**Homo sapiens Steroid hormone receptor ERR2 (ESRRB)**

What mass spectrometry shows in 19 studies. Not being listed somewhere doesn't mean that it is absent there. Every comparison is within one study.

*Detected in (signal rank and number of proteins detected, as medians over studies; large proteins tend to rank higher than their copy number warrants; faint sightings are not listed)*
  vertebra bone marrow [no. 440 of 5400 (1 study)]
  pelvis bone marrow [no. 520 of 5500 (1 study)]
  skull bone marrow [no. 510 of 4300 (1 study)]
  vertebra [no. 1600 of 5700 (1 study)]
  pelvis [no. 1700 of 5400 (1 study)]
  iPSC-derived macrophages [no. 2200 of 9100 (1 study)]
  skull [no. 2100 of 5100 (1 study)]
  liver [no. 2200 of 4900 (6 studies, 1000 to 3300)]
  liver metastasis [no. 4500 of 7000 (1 study)]
  induced pluripotent stem cells [no. 4800 of 7800 (1 study)]
  HT-29 cells [no. 5700 of 9400 (2 studies, 5000 to 6400)]

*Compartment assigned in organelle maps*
  nucleus [NCI-H2009 cells]

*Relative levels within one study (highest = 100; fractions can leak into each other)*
  fractions of neural stem cells: nucleus 100, whole 48, cytosol 17

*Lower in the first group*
  gefitinib (48 h) vs untreated, both with control siRNA [human A431 epidermoid carcinoma cells]: 1.8-fold (n=3)
  dexamethasone (1 µM, 48 h) vs untreated [human A549 lung adenocarcinoma cells]: 1.8-fold (n=4)
  ATG12 knockout vs wild type [human H9 embryonic stem cell-derived induced neurons at day 20 of differentiation]: 1.4-fold (n=4)
  day 7 of neuronal induction vs undifferentiated iPSCs [human iPSC-derived cells carrying doxycycline-inducible NGN2, cultured feeder-free]: 1.6-fold (n=3)
  day 14 of neuronal induction vs undifferentiated iPSCs [human iPSC-derived cells carrying doxycycline-inducible NGN2, cultured feeder-free]: 2-fold (n=3)
  H1N1 (MOI 5, 48 h) vs mock infection [human iPSC-derived (KOLF2.1J) neurons differentiated for 21 days]: 1.7-fold (n=3)
  lymphocyte-rich hepatocellular carcinoma vs adjacent normal tissue [formalin-fixed paraffin-embedded liver tissue from patients with hepatocellular carcinoma]: 2.7-fold (n=13)

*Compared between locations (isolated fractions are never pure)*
  nucleus vs whole cell input [human neural stem cells]: 1.9-fold higher (n=4)
  nucleus vs cytosol [human neural stem cells]: 5.6-fold higher (n=4)
  whole adipose tissue vs stromal vascular fraction [Homo sapiens]: 1.5-fold lower (n=7)